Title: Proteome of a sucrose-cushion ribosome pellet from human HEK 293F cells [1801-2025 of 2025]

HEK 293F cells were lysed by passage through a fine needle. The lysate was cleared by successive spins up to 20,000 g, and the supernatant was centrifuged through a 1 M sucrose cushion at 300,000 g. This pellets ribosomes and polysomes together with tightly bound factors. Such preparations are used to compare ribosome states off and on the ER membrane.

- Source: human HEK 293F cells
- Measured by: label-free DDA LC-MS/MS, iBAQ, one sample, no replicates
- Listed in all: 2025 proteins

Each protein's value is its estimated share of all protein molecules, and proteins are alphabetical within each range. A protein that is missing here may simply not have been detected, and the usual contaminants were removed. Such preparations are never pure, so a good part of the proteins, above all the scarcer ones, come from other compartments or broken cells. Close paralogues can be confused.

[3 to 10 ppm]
APP (Amyloid-beta precursor protein): usual location: cell membrane and membrane; AQR (RNA helicase aquarius): usual location: nucleus and nucleoplasm; ATP2B1 (Plasma membrane calcium-transporting ATPase 1): usual location: cell membrane and basolateral cell membrane; ATP6V1C1 (V-type proton ATPase subunit C 1): usual location: cytoplasmic vesicle and secretory vesicle; BAIAP2L1 (BAR/IMD domain-containing adapter protein 2-like 1): usual location: cytoplasm and cytoskeleton; CCDC93 (Coiled-coil domain-containing protein 93): usual location: early endosome; CDC42BPB (Serine/threonine-protein kinase MRCK beta): usual location: cytoplasm and cell membrane; CPSF2 (Cleavage and polyadenylation specificity factor subunit 2): usual location: nucleus; DSC2 (Desmocollin-2): usual location: cell membrane and cell junction; EPB41L3 (Band 4.1-like protein 3): usual location: cytoplasm and cytoskeleton; ERLEC1 (Endoplasmic reticulum lectin 1): usual location: endoplasmic reticulum; EXOC4 (Exocyst complex component 4): usual location: midbody and midbody ring; GBF1 (Golgi-specific brefeldin A-resistance guanine nucleotide exchange factor 1): usual location: Golgi and endoplasmic reticulum; GLG1 (Golgi apparatus protein 1): usual location: Golgi and cytoplasm; HARS2 (Histidine--tRNA ligase, mitochondrial): usual location: mitochondrion; KIAA0319L (Dyslexia-associated protein KIAA0319-like protein): usual location: cytoplasmic granule membrane and Golgi; KIF1A (Kinesin-like protein KIF1A): usual location: cytoplasm and cytoskeleton; KIFBP (KIF-binding protein): usual location: cytoplasm and cytoskeleton; KPNA4 (Importin subunit alpha-3): usual location: cytoplasm and nucleus; LTN1 (E3 ubiquitin-protein ligase listerin): usual location: cytoplasm and cytosol; MAIP1 (m-AAA protease-interacting protein 1, mitochondrial): usual location: mitochondrion; MAPT (Microtubule-associated protein tau): usual location: cytoplasm and cytosol; MICALL1 (MICAL-like protein 1): usual location: recycling endosome membrane and late endosome membrane; MYO19 (Unconventional myosin-XIX): usual location: mitochondrion and cytoplasm; MYO1D (Unconventional myosin-Id): usual location: cytoplasm and perikaryon; OGFOD1 (Prolyl 3-hydroxylase OGFOD1): usual location: cytoplasm and nucleus; PACSIN2 (Protein kinase C and casein kinase substrate in neurons protein 2): usual location: cytoplasm and cytoskeleton; PDLIM5 (PDZ and LIM domain protein 5): usual location: postsynaptic density and presynapse.
PTPN11 (Tyrosine-protein phosphatase non-receptor type 11): usual location: cytoplasm and nucleus; RNGTT (mRNA-capping enzyme): usual location: nucleus; ROCK1 (Rho-associated protein kinase 1): usual location: cytoplasm and cytoskeleton; RRP12 (RRP12-like protein): usual location: nucleus and nucleolus; SAMD9 (Sterile alpha motif domain-containing protein 9): usual location: cytoplasm; SARS2 (Serine--tRNA ligase, mitochondrial): usual location: mitochondrion; SELENON (Selenoprotein N): usual location: endoplasmic reticulum; SLMAP (Sarcolemmal membrane-associated protein): usual location: cell membrane and sarcolemma; SMCHD1 (Structural maintenance of chromosomes flexible hinge domain-containing protein 1): usual location: chromosome; WDR48 (WD repeat-containing protein 48): usual location: nucleus and cytoplasm.

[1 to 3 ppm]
ACOX3 (Peroxisomal acyl-coenzyme A oxidase 3): usual location: peroxisome; ADAM10 (Disintegrin and metalloproteinase domain-containing protein 10): usual location: cell membrane and Golgi; AGL (Glycogen debranching enzyme): usual location: cytoplasm; APLP2 (Amyloid beta precursor like protein 2): usual location: cell membrane and nucleus; ATR (Serine/threonine-protein kinase ATR): usual location: nucleus and chromosome; BMS1 (Ribosome biogenesis protein BMS1 homolog): usual location: nucleus and nucleolus; BROX (BRO1 domain-containing protein BROX): usual location: nucleus; CC2D1A (Coiled-coil and C2 domain-containing protein 1A): usual location: cytoplasm and nucleus; CDC73 (Parafibromin): usual location: nucleus; CDK13 (Cyclin-dependent kinase 13): usual location: nucleus; CDK7 (Cyclin-dependent kinase 7): usual location: nucleus and cytoplasm; CHAF1B (Chromatin assembly factor 1 subunit B): usual location: nucleus and cytoplasm; CHD4 (Chromodomain-helicase-DNA-binding protein 4): usual location: nucleus and cytoplasm; CIP2A (Protein CIP2A): usual location: cytoplasm and chromosome; CIT (Citron Rho-interacting kinase): usual location: cytoplasm; CLASP1 (CLIP-associating protein 1): usual location: cytoplasm and cytoskeleton; CLCC1 (Chloride channel CLIC-like protein 1): usual location: endoplasmic reticulum; COX11 (Cytochrome c oxidase assembly protein COX11, mitochondrial): usual location: mitochondrion; CPSF1 (Cleavage and polyadenylation specificity factor subunit 1): usual location: nucleus and nucleoplasm.
CRNKL1 (Crooked neck-like protein 1): usual location: nucleus; CUL9 (Cullin-9): usual location: cytoplasm; DDX42 (ATP-dependent RNA helicase DDX42): usual location: cytoplasm and nucleus; DHTKD1 (2-oxoadipate dehydrogenase complex component E1): usual location: mitochondrion; DHX16 (Pre-mRNA-splicing factor ATP-dependent RNA helicase DHX16): usual location: nucleus and nucleoplasm; DHX34 (Probable ATP-dependent RNA helicase DHX34); DHX8 (ATP-dependent RNA helicase DHX8): usual location: nucleus; DIAPH3 (Protein diaphanous homolog 3): usual location: cytoplasm and nucleus; DICER1 (Endoribonuclease Dicer): usual location: cytoplasm and perinuclear region; DNAJC19 (Mitochondrial import inner membrane translocase subunit TIM14): usual location: mitochondrion; DNM1L (Dynamin-1-like protein): usual location: cytoplasm and cytosol; DOCK10 (Dedicator of cytokinesis protein 10): usual location: nucleus and cytoplasm; DOCK11 (Dedicator of cytokinesis protein 11); DOCK7 (Dedicator of cytokinesis protein 7): usual location: cell projection and axon; DSP (Desmoplakin): usual location: cell junction and desmosome; ECT2 (Protein ECT2): usual location: nucleus and cytoplasm; EIF2AK4 (eIF-2-alpha kinase GCN2): usual location: cytoplasm; ELAC2 (Zinc phosphodiesterase ELAC protein 2): usual location: mitochondrion and nucleus; ERC1 (ELKS/Rab6-interacting/CAST family member 1): usual location: cytoplasm and cytoskeleton.
ETFDH (Electron transfer flavoprotein-ubiquinone oxidoreductase, mitochondrial): usual location: mitochondrion; EXOC1 (Exocyst complex component 1): usual location: midbody and midbody ring; EXOC2 (Exocyst complex component 2): usual location: midbody and midbody ring; EXOC8 (Exocyst complex component 8): usual location: cytoplasm and perinuclear region; FADS1 (Acyl-CoA (8-3)-desaturase): usual location: endoplasmic reticulum and mitochondrion; FAM234B (Protein FAM234B): usual location: membrane and Golgi; FAR2 (Fatty acyl-CoA reductase 2): usual location: peroxisome; FTSJ3 (pre-rRNA 2'-O-ribose RNA methyltransferase FTSJ3): usual location: nucleus and nucleolus; GALE (UDP-glucose 4-epimerase); GBE1 (1,4-alpha-glucan-branching enzyme); GCC2 (GRIP and coiled-coil domain-containing protein 2): usual location: cytoplasm and Golgi; GLE1 (mRNA export factor GLE1): usual location: nucleus and cytoplasm; GOLGA3 (Golgin subfamily A member 3): usual location: cytoplasm and Golgi; GOLGA5 (Golgin subfamily A member 5): usual location: Golgi; GPHN (Gephyrin): usual location: postsynaptic cell membrane and cell membrane; GPKOW (G-patch domain and KOW motifs-containing protein): usual location: nucleus; GSN (Gelsolin): usual location: cytoplasm and cytoskeleton; GTF3C3 (General transcription factor 3C polypeptide 3): usual location: nucleus; GTF3C5 (General transcription factor 3C polypeptide 5): usual location: nucleus.
HEATR3 (HEAT repeat-containing protein 3); HEATR6 (HEAT repeat-containing protein 6); HECTD1 (E3 ubiquitin-protein ligase HECTD1); HUWE1 (E3 ubiquitin-protein ligase HUWE1): usual location: cytoplasm and nucleus; ILVBL (2-hydroxyacyl-CoA lyase 2): usual location: endoplasmic reticulum; IPO8 (Importin-8): usual location: cytoplasm and nucleus; IRF2BP1 (Interferon regulatory factor 2-binding protein 1): usual location: nucleus; ITPR3 (Inositol 1,4,5-trisphosphate-gated calcium channel ITPR3): usual location: endoplasmic reticulum and cytoplasmic vesicle; KDM1A (Lysine-specific histone demethylase 1A): usual location: nucleus and chromosome; KIF14 (Kinesin-like protein KIF14): usual location: nucleus and cytoplasm; KIF3A (Kinesin-like protein KIF3A): usual location: cytoplasm and cytoskeleton; KIF5C/KIF5A (Kinesin heavy chain isoform 5C): usual location: cytoplasm and cytoskeleton; LAMB1 (Laminin subunit beta-1): usual location: secreted and extracellular space; LAS1L (Ribosomal biogenesis protein LAS1L): usual location: nucleus and nucleolus; LNPEP (Leucyl-cystinyl aminopeptidase): usual location: cell membrane and secreted; LONP2 (Lon protease homolog 2, peroxisomal): usual location: peroxisome; LRWD1 (Leucine-rich repeat and WD repeat-containing protein 1): usual location: nucleus and chromosome; MACF1 (Microtubule-actin cross-linking factor 1, isoforms 1/2/3/4/5): usual location: cytoplasm and cytoskeleton; MED24 (Mediator of RNA polymerase II transcription subunit 24): usual location: nucleus.
MEMO1 (Protein MEMO1); MEN1 (Menin): usual location: nucleus; MIOS (GATOR2 complex protein MIOS): usual location: lysosome; MPRIP (Myosin phosphatase Rho-interacting protein): usual location: cytoplasm and cytoskeleton; MSTO1 (Protein misato homolog 1): usual location: mitochondrion and cytoplasm; MTMR1 (Phosphatidylinositol-3-phosphate phosphatase MTMR1): usual location: cell membrane and cytoplasm; MYH14 (Myosin-14); NELFB (Negative elongation factor B): usual location: nucleus; NEMF (Ribosome quality control complex subunit NEMF): usual location: cytoplasm and cytosol; NES (Nestin); NFKB2 (Nuclear factor NF-kappa-B p100 subunit): usual location: nucleus and cytoplasm; NOL11 (Nucleolar protein 11): usual location: nucleus and nucleolus; NUBP2 (Cytosolic Fe-S cluster assembly factor NUBP2): usual location: nucleus and cytoplasm; NUCB1 (Nucleobindin-1): usual location: Golgi and cytoplasm; NUMA1 (Nuclear mitotic apparatus protein 1): usual location: nucleus and nucleoplasm; NUP205 (Nuclear pore complex protein Nup205): usual location: nucleus and nuclear pore complex; NUP214 (Nuclear pore complex protein Nup214): usual location: nucleus and nuclear pore complex; ORC3 (Origin recognition complex subunit 3): usual location: nucleus and chromosome; P3H3 (Prolyl 3-hydroxylase 3): usual location: endoplasmic reticulum.
PCF11 (Pre-mRNA cleavage complex 2 protein Pcf11): usual location: nucleus; PELP1 (Proline-, glutamic acid- and leucine-rich protein 1): usual location: nucleus and nucleolus; PEX3 (Peroxisomal biogenesis factor 3): usual location: peroxisome; PIP4K2C (Phosphatidylinositol 5-phosphate 4-kinase type-2 gamma): usual location: endoplasmic reticulum and cytoplasm; PLCB3 (1-phosphatidylinositol 4,5-bisphosphate phosphodiesterase beta-3): usual location: cytoplasm and membrane; PLK1 (Serine/threonine-protein kinase PLK1): usual location: nucleus and chromosome; PODXL2 (Podocalyxin-like protein 2): usual location: membrane; POLD1 (DNA polymerase delta catalytic subunit): usual location: nucleus; POLR3B (DNA-directed RNA polymerase III subunit RPC2): usual location: nucleus and cytoplasm; POLRMT (DNA-directed RNA polymerase, mitochondrial): usual location: mitochondrion; POMGNT2 (Protein O-linked-mannose beta-1,4-N-acetylglucosaminyltransferase 2): usual location: endoplasmic reticulum; PPP1R10 (Serine/threonine-protein phosphatase 1 regulatory subunit 10): usual location: nucleus and chromosome; PREP (Prolyl endopeptidase): usual location: cytoplasm; PRIM1 (DNA primase small subunit); PRKACA (cAMP-dependent protein kinase catalytic subunit alpha): usual location: cytoplasm and cell membrane; PRKAR1A (cAMP-dependent protein kinase type I-alpha regulatory subunit): usual location: cell membrane; PRP4K (Serine/threonine-protein kinase PRP4 homolog): usual location: nucleus and chromosome; PTPN6 (Tyrosine-protein phosphatase non-receptor type 6): usual location: cytoplasm and nucleus; RAB3GAP2 (Rab3 GTPase-activating protein non-catalytic subunit): usual location: cytoplasm and endoplasmic reticulum.
RABGAP1 (Rab GTPase-activating protein 1): usual location: cytoplasm and cytosol; RBBP6 (E3 ubiquitin-protein ligase RBBP6): usual location: nucleus and nucleolus; RC3H2 (Roquin-2): usual location: cytoplasm and p-body; ROCK2 (Rho-associated protein kinase 2): usual location: cytoplasm and cell membrane; RPS6KA3 (Ribosomal protein S6 kinase alpha-3): usual location: nucleus and cytoplasm; RPUSD3 (Mitochondrial mRNA pseudouridine synthase RPUSD3): usual location: mitochondrion; RRP1B (Ribosomal RNA processing protein 1 homolog B): usual location: nucleus and nucleolus; RTN4IP1 (NAD(P)H oxidoreductase RTN4IP1, mitochondrial): usual location: mitochondrion; SCRN3 (Secernin-3); SEC24A (Protein transport protein Sec24A): usual location: cytoplasmic vesicle and copii-coated vesicle membrane; SEL1L (Protein sel-1 homolog 1): usual location: endoplasmic reticulum; SEPTIN5 (Septin-5): usual location: cytoplasm and cytoskeleton; SLC27A2 (Long-chain fatty acid transport protein 2): usual location: endoplasmic reticulum and peroxisome; SMARCA4 (SWI/SNF-related matrix-associated actin-dependent regulator of chromatin subfamily A member 4): usual location: nucleus; SON (Protein SON): usual location: nucleus; SRRM2 (Serine/arginine repetitive matrix protein 2): usual location: nucleus; STK11IP (Serine/threonine-protein kinase 11-interacting protein): usual location: cytoplasm; STK3 (Serine/threonine-protein kinase 3): usual location: cytoplasm and nucleus; STXBP3 (Syntaxin-binding protein 3): usual location: cytoplasm and cytosol.
SUGP2 (SURP and G-patch domain-containing protein 2): usual location: nucleus; SUPT6H (Transcription elongation factor SPT6): usual location: nucleus; SYMPK (Symplekin): usual location: cytoplasm and cytoskeleton; TBC1D10B (TBC1 domain family member 10B): usual location: cytoplasm and cell membrane; TELO2 (Telomere length regulation protein TEL2 homolog): usual location: cytoplasm and membrane; TNRC6A (Trinucleotide repeat-containing gene 6A protein): usual location: cytoplasm and p-body; TOP2B (DNA topoisomerase 2-beta): usual location: nucleus and nucleolus; TRO (Trophinin); UBA6 (Ubiquitin-like modifier-activating enzyme 6); UBE2O ((E3-independent) E2 ubiquitin-conjugating enzyme): usual location: cytoplasm and nucleus; UBE3C (Ubiquitin-protein ligase E3C); UBR4 (E3 ubiquitin-protein ligase UBR4): usual location: cytoplasm and cytoskeleton; VAC14 (Protein VAC14 homolog): usual location: endosome membrane and microsome membrane; VIPAS39 (Spermatogenesis-defective protein 39 homolog): usual location: cytoplasm and cytoplasmic vesicle; VPS18 (Vacuolar protein sorting-associated protein 18 homolog): usual location: late endosome membrane and lysosome; VPS26C (Vacuolar protein sorting-associated protein 26C): usual location: endosome; VPS51 (Vacuolar protein sorting-associated protein 51 homolog): usual location: Golgi and recycling endosome; WASHC4 (WASH complex subunit 4): usual location: early endosome; WDR44 (WD repeat-containing protein 44): usual location: cytoplasm and cytosol.
WDR6 (tRNA (34-2'-O)-methyltransferase regulator WDR6): usual location: cytoplasm; WDR75 (WD repeat-containing protein 75): usual location: nucleus and nucleolus; XPO7 (Exportin-7): usual location: cytoplasm and nucleus; YLPM1 (YLP motif-containing protein 1): usual location: nucleus.

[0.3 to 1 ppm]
AFG2A (ATPase family gene 2 protein homolog A): usual location: cytoplasm and mitochondrion; AKAP9 (A-kinase anchor protein 9): usual location: Golgi and cytoplasm; AP2A2 (AP-2 complex subunit alpha-2): usual location: cell membrane and membrane; ARFGEF2 (Brefeldin A-inhibited guanine nucleotide-exchange protein 2): usual location: cytoplasm and membrane; BIRC6 (Dual E2 ubiquitin-conjugating enzyme/E3 ubiquitin-protein ligase BIRC6): usual location: Golgi and endosome; CARS2 (Probable cysteine--tRNA ligase, mitochondrial): usual location: mitochondrion; CEP290 (Centrosomal protein of 290 kDa): usual location: cytoplasm and cytoskeleton; DNAJC13 (DnaJ homolog subfamily C member 13): usual location: early endosome and early endosome membrane; EFR3A/EFR3B (Protein EFR3 homolog A): usual location: cell membrane and cytoplasm; GUSB (Beta-glucuronidase): usual location: lysosome; IGF2R (Cation-independent mannose-6-phosphate receptor): usual location: Golgi and endosome membrane; ITPR2 (Inositol 1,4,5-trisphosphate-gated calcium channel ITPR2): usual location: endoplasmic reticulum and cytoplasmic vesicle; MYCBP2 (E3 ubiquitin-protein ligase MYCBP2): usual location: nucleus and cell projection; NBAS (NBAS subunit of NRZ tethering complex): usual location: cytoplasm and endoplasmic reticulum; NLN (Neurolysin, mitochondrial): usual location: mitochondrion and cytoplasm; ORC2 (Origin recognition complex subunit 2): usual location: nucleus; PI4KA (Phosphatidylinositol 4-kinase alpha): usual location: cytoplasm and cell membrane; PSME4 (Proteasome activator complex subunit 4): usual location: cytoplasm and cytosol.
PXDN (Peroxidasin homolog): usual location: secreted and extracellular space; RNF213 (E3 ubiquitin-protein ligase RNF213): usual location: cytoplasm and cytosol; RPS6KA1 (Ribosomal protein S6 kinase alpha-1): usual location: nucleus and cytoplasm; SEC24B (Protein transport protein Sec24B): usual location: cytoplasmic vesicle and copii-coated vesicle membrane; SMG1 (Serine/threonine-protein kinase SMG1): usual location: nucleus and cytoplasm; TIMELESS (Protein timeless homolog): usual location: nucleus and chromosome; TRIP12 (E3 ubiquitin-protein ligase TRIP12): usual location: nucleus and nucleoplasm; TTC3 (E3 ubiquitin-protein ligase TTC3): usual location: nucleus and cytoplasm; UACA (Uveal autoantigen with coiled-coil domains and ankyrin repeats): usual location: nucleus and cytoplasm.

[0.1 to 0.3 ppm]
ANK3 (Ankyrin-3): usual location: cytoplasm and cytoskeleton; MDN1 (Midasin): usual location: nucleus and nucleolus; PLEC (Plectin): usual location: cytoplasm and cytoskeleton; TTN (Titin): usual location: cytoplasm and nucleus.